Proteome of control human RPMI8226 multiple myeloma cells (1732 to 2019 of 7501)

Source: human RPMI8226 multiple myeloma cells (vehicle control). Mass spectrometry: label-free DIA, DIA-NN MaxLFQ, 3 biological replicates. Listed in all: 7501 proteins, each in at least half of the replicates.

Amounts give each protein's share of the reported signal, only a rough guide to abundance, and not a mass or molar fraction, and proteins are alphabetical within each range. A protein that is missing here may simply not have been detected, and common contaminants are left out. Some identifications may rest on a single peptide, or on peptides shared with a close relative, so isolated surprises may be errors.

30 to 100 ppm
gene	protein_id	protein
ACACA	Q13085	Acetyl-CoA carboxylase 1
ACADM	P11310	Medium-chain specific acyl-CoA dehydrogenase, mitochondrial
ACOT9	Q9Y305	Acyl-coenzyme A thioesterase 9, mitochondrial
ACSL1	P33121	Long-chain-fatty-acid--CoA ligase 1
ACTR1A	P61163	Alpha-centractin
ADAM10	O14672	Disintegrin and metalloproteinase domain-containing protein 10
ADI1	Q9BV57	Acireductone dioxygenase
ADRM1	Q16186	Proteasomal ubiquitin receptor ADRM1
AFDN	P55196	Afadin
AK6	Q9Y3D8	Adenylate kinase isoenzyme 6
ALG8	Q9BVK2	Dolichyl pyrophosphate Glc1Man9GlcNAc2 alpha-1,3-glucosyltransferase
ALKBH5	Q6P6C2	RNA demethylase ALKBH5
ARL3	P36405	ADP-ribosylation factor-like protein 3
ARL6IP4	Q66PJ3	ADP-ribosylation factor-like protein 6-interacting protein 4
ARPC3	O15145	Actin-related protein 2/3 complex subunit 3
ATP13A1	Q9HD20	Endoplasmic reticulum transmembrane helix translocase
ATP6V1A	P38606	V-type proton ATPase catalytic subunit A
ATP6V1E1	P36543	V-type proton ATPase subunit E 1
ATP6V1G1	O75348	V-type proton ATPase subunit G 1
ATXN3	P54252	Ataxin-3
BCL7C	Q8WUZ0	B-cell CLL/lymphoma 7 protein family member C
CARS2	Q9HA77	Probable cysteine--tRNA ligase, mitochondrial
CDIPT	O14735	CDP-diacylglycerol--inositol 3-phosphatidyltransferase
CFDP1	Q9UEE9	Craniofacial development protein 1
CGAS	Q8N884	Cyclic GMP-AMP synthase
CGGBP1	Q9UFW8	CGG triplet repeat-binding protein 1
CHAF1A	Q13111	Chromatin assembly factor 1 subunit A
CLPX	O76031	ATP-dependent clpX-like chaperone, mitochondrial
CMSS1	Q9BQ75	Protein CMSS1
CNBP	P62633	CCHC-type zinc finger nucleic acid binding protein
CNOT10	Q9H9A5	CCR4-NOT transcription complex subunit 10
COPS5	Q92905	COP9 signalosome complex subunit 5
CPT2	P23786	Carnitine O-palmitoyltransferase 2, mitochondrial
CRIP1	P50238	Cysteine-rich protein 1
CSNK1A1	P48729	Casein kinase I isoform alpha
CTBP1	Q13363	C-terminal-binding protein 1
CTSA	P10619	Lysosomal protective protein
CTSD	P07339	Cathepsin D
CUL1	Q13616	Cullin-1
CYB5R1	Q9UHQ9	NADH-cytochrome b5 reductase 1
CYBB	P04839	NADPH oxidase 2
CYTH1	Q15438	Cytohesin-1
DDX42	Q86XP3	ATP-dependent RNA helicase DDX42
DDX47	Q9H0S4	Probable ATP-dependent RNA helicase DDX47
DFFA	O00273	DNA fragmentation factor subunit alpha
DGAT1	O75907	Diacylglycerol O-acyltransferase 1
DNAAF5	Q86Y56	Dynein axonemal assembly factor 5
DNPEP	Q9ULA0	Aspartyl aminopeptidase
DPM3	Q9P2X0	Dolichol-phosphate mannosyltransferase subunit 3
DRG2	P55039	Developmentally-regulated GTP-binding protein 2
DTD1	Q8TEA8	D-aminoacyl-tRNA deacylase 1
DUSP22	Q9NRW4	Dual specificity protein phosphatase 22
DYNC1I2	Q13409	Cytoplasmic dynein 1 intermediate chain 2
DYNLT3	P51808	Dynein light chain Tctex-type 3
ECPAS	Q5VYK3	Proteasome adapter and scaffold protein ECM29
EGLN1	Q9GZT9	Egl nine homolog 1
EHD4	Q9H223	EH domain-containing protein 4
EIF2B1	Q14232	Translation initiation factor eIF2B subunit alpha
EIF2B4	Q9UI10	Translation initiation factor eIF2B subunit delta
ELAC2	Q9BQ52	Zinc phosphodiesterase ELAC protein 2
ELMO1	Q92556	Engulfment and cell motility protein 1
ENY2	Q9NPA8	Transcription and mRNA export factor ENY2
EPB41L2	O43491	Band 4.1-like protein 2
EPS15	P42566	Epidermal growth factor receptor substrate 15
ERBIN	Q96RT1	Erbin
ERLIN2	O94905	Erlin-2
EXOSC2	Q13868	Exosome complex component RRP4
EXOSC3	Q9NQT5	Exosome complex component RRP40
EXOSC7	Q15024	Exosome complex component RRP42
FAM120A	Q9NZB2	Constitutive coactivator of PPAR-gamma-like protein 1
FAM50A	Q14320	Protein FAM50A
FAM98A	Q8NCA5	Protein FAM98A
FANCD2	Q9BXW9	Fanconi anemia group D2 protein
FIS1	Q9Y3D6	Mitochondrial fission 1 protein
FKBP8	Q14318	Peptidyl-prolyl cis-trans isomerase FKBP8
FLNB	O75369	Filamin-B
FNBP1	Q96RU3	Formin-binding protein 1
GALK2	Q01415	N-acetylgalactosamine kinase
GDPD3	Q7L5L3	Lysophospholipase D GDPD3
GLB1	P16278	Beta-galactosidase
GMDS	O60547	GDP-mannose 4,6 dehydratase
GMFG	O60234	Glia maturation factor gamma
GMPPB	Q9Y5P6	Mannose-1-phosphate guanylyltransferase catalytic subunit beta
GPATCH4	Q5T3I0	G patch domain-containing protein 4
GPR89A/GPR89B	B7ZAQ6	Golgi pH regulator A
GPX4	P36969	Phospholipid hydroperoxide glutathione peroxidase GPX4
GRPEL1	Q9HAV7	GrpE protein homolog 1, mitochondrial
GSTZ1	O43708	Maleylacetoacetate isomerase
GTF2A1	P52655	Transcription initiation factor IIA subunit 1
GTF2F2	P13984	General transcription factor IIF subunit 2
GTF3C5	Q9Y5Q8	General transcription factor 3C polypeptide 5
H1-5	P16401	Histone H1.5
HACD2	Q6Y1H2	Very-long-chain (3R)-3-hydroxyacyl-CoA dehydratase 2
HAX1	O00165	HCLS1-associated protein X-1
HMGCS1	Q01581	Hydroxymethylglutaryl-CoA synthase, cytoplasmic
HMOX2	P30519	Heme oxygenase 2
HVCN1	Q96D96	Voltage-gated hydrogen channel 1
IER3IP1	Q9Y5U9	Immediate early response 3-interacting protein 1
IGBP1	P78318	Immunoglobulin-binding protein 1
IK	Q13123	Protein Red
IL2RG	P31785	Cytokine receptor common subunit gamma
IMP4	Q96G21	U3 small nucleolar ribonucleoprotein protein IMP4
IPO9	Q96P70	Importin-9
IRF2BP2	Q7Z5L9	Interferon regulatory factor 2-binding protein 2
IRF2BPL	Q9H1B7	Probable E3 ubiquitin-protein ligase IRF2BPL
KPNA3	O00505	Importin subunit alpha-4
LANCL1	O43813	Glutathione S-transferase LANCL1
LAS1L	Q9Y4W2	Ribosomal biogenesis protein LAS1L
LIG1	P18858	DNA ligase 1
LILRB4	Q8NHJ6	Leukocyte immunoglobulin-like receptor subfamily B member 4
LNPEP	Q9UIQ6	Leucyl-cystinyl aminopeptidase
LY75	O60449	Lymphocyte antigen 75
MACF1	Q9UPN3	Microtubule-actin cross-linking factor 1, isoforms 1/2/3/4/5
MAP2K2	P36507	Dual specificity mitogen-activated protein kinase kinase 2
MBD2	Q9UBB5	Methyl-CpG-binding domain protein 2
MBOAT7	Q96N66	Membrane-bound acylglycerophosphatidylinositol O-acyltransferase MBOAT7
MCCC1	Q96RQ3	Methylcrotonoyl-CoA carboxylase subunit alpha, mitochondrial
METTL1	Q9UBP6	tRNA (guanine-N(7)-)-methyltransferase
MPI	P34949	Mannose-6-phosphate isomerase
MPST	P25325	3-mercaptopyruvate sulfurtransferase
MRPL13	Q9BYD1	Large ribosomal subunit protein uL13m
MRPL15	Q9P015	Large ribosomal subunit protein uL15m
MRPL17	Q9NRX2	Large ribosomal subunit protein bL17m
MRPL41	Q8IXM3	Large ribosomal subunit protein mL41
MRPL49	Q13405	Large ribosomal subunit protein mL49
MRPL50	Q8N5N7	Large ribosomal subunit protein mL50
MRPL57	Q9BQC6	Large ribosomal subunit protein mL63
MRPL58	Q14197	Large ribosomal subunit protein mL62
MRPS23	Q9Y3D9	Small ribosomal subunit protein mS23
MRPS25	P82663	Small ribosomal subunit protein mS25
MRTO4	Q9UKD2	mRNA turnover protein 4 homolog
MSI2	Q96DH6	RNA-binding protein Musashi homolog 2
MT-CYB	P00156	Cytochrome b
MTCH2	Q9Y6C9	Mitochondrial carrier homolog 2
MTIF2	P46199	Translation initiation factor IF-2, mitochondrial
MTX1	Q13505	Metaxin-1
MVK	Q03426	Mevalonate kinase
MYO1D	O94832	Unconventional myosin-Id
MYO5A	Q9Y4I1	Unconventional myosin-Va
NAGK	Q9UJ70	N-acetyl-D-glucosamine kinase
NBAS	A2RRP1	NBAS subunit of NRZ tethering complex
NCKAP1L	P55160	Nck-associated protein 1-like
NDUFA12	Q9UI09	NADH dehydrogenase [ubiquinone] 1 alpha subcomplex subunit 12
NDUFB9	Q9Y6M9	NADH dehydrogenase [ubiquinone] 1 beta subcomplex subunit 9
NEDD4L	Q96PU5	E3 ubiquitin-protein ligase NEDD4-like
NIBAN1	Q9BZQ8	Protein Niban 1
NIFK	Q9BYG3	MKI67 FHA domain-interacting nucleolar phosphoprotein
NIT2	Q9NQR4	Omega-amidase NIT2
NOP10	Q9NPE3	H/ACA ribonucleoprotein complex subunit 3
NRDC	O43847	Nardilysin
NUCB1	Q02818	Nucleobindin-1
NUDCD2	Q8WVJ2	NudC domain-containing protein 2
NUP133	Q8WUM0	Nuclear pore complex protein Nup133
NUP205	Q92621	Nuclear pore complex protein Nup205
NUP214	P35658	Nuclear pore complex protein Nup214
NUP50	Q9UKX7	Nuclear pore complex protein Nup50
NVL	O15381	Nuclear valosin-containing protein-like
OSBP	P22059	Oxysterol-binding protein 1
P2RX7	Q99572	P2X purinoceptor 7
P4HA1	P13674	Prolyl 4-hydroxylase subunit alpha-1
PAFAH1B1	P43034	Platelet-activating factor acetylhydrolase IB subunit beta
PAIP1	Q9H074	Polyadenylate-binding protein-interacting protein 1
PCYOX1	Q9UHG3	Prenylcysteine oxidase 1
PDCD2L	Q9BRP1	Programmed cell death protein 2-like
PEA15	Q15121	Astrocytic phosphoprotein PEA-15
PEF1	Q9UBV8	Peflin
PEPD	P12955	Xaa-Pro dipeptidase
PIGU	Q9H490	GPI-anchor transamidase component PIGU
PIK3C2A	O00443	Phosphatidylinositol 4-phosphate 3-kinase C2 domain-containing subunit alpha
PLA2G4A	P47712	Cytosolic phospholipase A2
PLS1	Q14651	Plastin-1
POGZ	Q7Z3K3	Pogo transposable element with ZNF domain
POLD2	P49005	DNA polymerase delta subunit 2
POLE3	Q9NRF9	DNA polymerase epsilon subunit 3
POLR1C	O15160	DNA-directed RNA polymerases I and III subunit RPAC1
POLR1G	O15446	DNA-directed RNA polymerase I subunit RPA34
PPIL3	Q9H2H8	Peptidyl-prolyl cis-trans isomerase-like 3
PPP4C	P60510	Serine/threonine-protein phosphatase 4 catalytic subunit
PRPS1	P60891	Ribose-phosphate pyrophosphokinase 1
PRPSAP2	O60256	Phosphoribosyl pyrophosphate synthase-associated protein 2
PSMB10	P40306	Proteasome subunit beta type-10
PTEN	P60484	Phosphatidylinositol 3,4,5-trisphosphate 3-phosphatase and dual-specificity protein phosphatase PTEN
PTMA	P06454	Prothymosin alpha
PTPN7	P35236	Tyrosine-protein phosphatase non-receptor type 7
PWP2	Q15269	Periodic tryptophan protein 2 homolog
QDPR	P09417	Dihydropteridine reductase
RAB18	Q9NP72	Ras-related protein Rab-18
RAB3B/RAB3C	P20337	Ras-related protein Rab-3B
RAB9A	P51151	Ras-related protein Rab-9A
RABL3	Q5HYI8	Rab-like protein 3
RAVER1	Q8IY67	Ribonucleoprotein PTB-binding 1
RBM17	Q96I25	Splicing factor 45
RBM22	Q9NW64	Pre-mRNA-splicing factor RBM22
RBM4	Q9BWF3	RNA-binding protein 4
RBM42	Q9BTD8	RNA-binding protein 42
RFC3	P40938	Replication factor C subunit 3
RHEB	Q15382	GTP-binding protein Rheb
RNASEH2A	O75792	Ribonuclease H2 subunit A
RNF114	Q9Y508	E3 ubiquitin-protein ligase RNF114
RNMT	O43148	mRNA cap guanine-N(7) methyltransferase
RPF2	Q9H7B2	Ribosome production factor 2 homolog
RPL28	P46779	Large ribosomal subunit protein eL28
RPL7L1	Q6DKI1	Ribosomal protein uL30-like
RPRD1A	Q96P16	Regulation of nuclear pre-mRNA domain-containing protein 1A
RPS15	P62841	Small ribosomal subunit protein uS19
RRAGA	Q7L523	Ras-related GTP-binding protein A
RRP12	Q5JTH9	RRP12-like protein
RRP15	Q9Y3B9	RRP15-like protein
RRP9	O43818	U3 small nucleolar RNA-interacting protein 2
RUFY1	Q96T51	RUN and FYVE domain-containing protein 1
SAFB2	Q14151	Scaffold attachment factor B2
SAP18	O00422	Histone deacetylase complex subunit SAP18
SART3	Q15020	Spliceosome associated factor 3, U4/U6 recycling protein
SCARB1	Q8WTV0	Scavenger receptor class B member 1
SCLY	Q96I15	Selenocysteine lyase
SCPEP1	Q9HB40	Retinoid-inducible serine carboxypeptidase
SDHD	O14521	Succinate dehydrogenase [ubiquinone] cytochrome b small subunit, mitochondrial
SEC24D	O94855	Protein transport protein Sec24D
SEC62	Q99442	Translocation protein SEC62
SELENOT	P62341	Thioredoxin reductase-like selenoprotein T
SETD7	Q8WTS6	Histone-lysine N-methyltransferase SETD7
SFT2D3	Q587I9	Vesicle transport protein SFT2C
SLC25A10	Q9UBX3	Mitochondrial dicarboxylate carrier
SLC2A1	P11166	Solute carrier family 2, facilitated glucose transporter member 1
SLC33A1	O00400	Acetyl-coenzyme A transporter 1
SLC35B2	Q8TB61	Adenosine 3'-phospho 5'-phosphosulfate transporter 1
SLC37A4	O43826	Glucose-6-phosphate exchanger SLC37A4
SLC38A1	Q9H2H9	Sodium-coupled neutral amino acid symporter 1
SLTM	Q9NWH9	SAFB-like transcription modulator
SMARCB1	Q12824	SWI/SNF-related matrix-associated actin-dependent regulator of chromatin subfamily B member 1
SMARCC2	Q8TAQ2	SWI/SNF complex subunit SMARCC2
SMARCE1	Q969G3	SWI/SNF-related matrix-associated actin-dependent regulator of chromatin subfamily E member 1
SMCHD1	A6NHR9	Structural maintenance of chromosomes flexible hinge domain-containing protein 1
SNRNP27	Q8WVK2	U4/U6.U5 small nuclear ribonucleoprotein 27 kDa protein
SNW1	Q13573	SNW domain-containing protein 1
SNX12	Q9UMY4	Sorting nexin-12
SP100	P23497	Nuclear autoantigen Sp-100
SRGAP2	O75044	SLIT-ROBO Rho GTPase-activating protein 2
SRPRA	P08240	Signal recognition particle receptor subunit alpha
STING1	Q86WV6	Stimulator of interferon genes protein
STUB1	Q9UNE7	E3 ubiquitin-protein ligase CHIP
STX4	Q12846	Syntaxin-4
STXBP2	Q15833	Syntaxin-binding protein 2
SUN2	Q9UH99	SUN domain-containing protein 2
SUPT6H	Q7KZ85	Transcription elongation factor SPT6
SUPV3L1	Q8IYB8	ATP-dependent RNA helicase SUPV3L1, mitochondrial
TBL2	Q9Y4P3	Transducin beta-like protein 2
TBRG4	Q969Z0	FAST kinase domain-containing protein 4
TCOF1	Q13428	Treacle protein
TERF2IP	Q9NYB0	Telomeric repeat-binding factor 2-interacting protein 1
TEX264	Q9Y6I9	Testis-expressed protein 264
THOC6	Q86W42	THO complex subunit 6
TKFC	Q3LXA3	Triokinase/FMN cyclase
TM9SF2	Q99805	Transmembrane 9 superfamily member 2
TM9SF3	Q9HD45	Transmembrane 9 superfamily member 3
TMA16	Q96EY4	Translation machinery-associated protein 16
TNS3	Q68CZ2	Tensin-3
TOMM20	Q15388	Mitochondrial import receptor subunit TOM20 homolog
TPP2	P29144	Tripeptidyl-peptidase 2
TPRKB	Q9Y3C4	EKC/KEOPS complex subunit TPRKB
TRADD	Q15628	Tumor necrosis factor receptor type 1-associated DEATH domain protein
TRAPPC3	O43617	Trafficking protein particle complex subunit 3
TRIM27	P14373	Zinc finger protein RFP
TUBG1	P23258	Tubulin gamma-1 chain
TXNL4A	P83876	Thioredoxin-like protein 4A
UBE2G2	P60604	Ubiquitin-conjugating enzyme E2 G2
UBE3A	Q05086	Ubiquitin-protein ligase E3A
UBFD1	O14562	Ubiquitin domain-containing protein UBFD1
UCK2	Q9BZX2	Uridine-cytidine kinase 2
UNC93B1	Q9H1C4	Protein unc-93 homolog B1
UQCC2	Q9BRT2	Ubiquinol-cytochrome c reductase complex assembly factor 2
UQCR10	Q9UDW1	Cytochrome b-c1 complex subunit 9
USP15	Q9Y4E8	Ubiquitin carboxyl-terminal hydrolase 15
UTP11	Q9Y3A2	Probable U3 small nucleolar RNA-associated protein 11
VASP	P50552	Vasodilator-stimulated phosphoprotein
VCL	P18206	Vinculin
VKORC1L1	Q8N0U8	Vitamin K epoxide reductase complex subunit 1-like protein 1
WASF2	Q9Y6W5	Actin-binding protein WASF2
WBP2	Q969T9	WW domain-binding protein 2
WDR18	Q9BV38	WD repeat-containing protein 18
WDR3	Q9UNX4	WD repeat-containing protein 3
WDR75	Q8IWA0	WD repeat-containing protein 75
XPNPEP3	Q9NQH7	Xaa-Pro aminopeptidase 3
XPO5	Q9HAV4	Exportin-5
ZBTB8OS	Q8IWT0	Protein archease
ZFPL1	O95159	Zinc finger protein-like 1
ZMPSTE24	O75844	CAAX prenyl protease 1 homolog
ZNRD2	O60232	Protein ZNRD2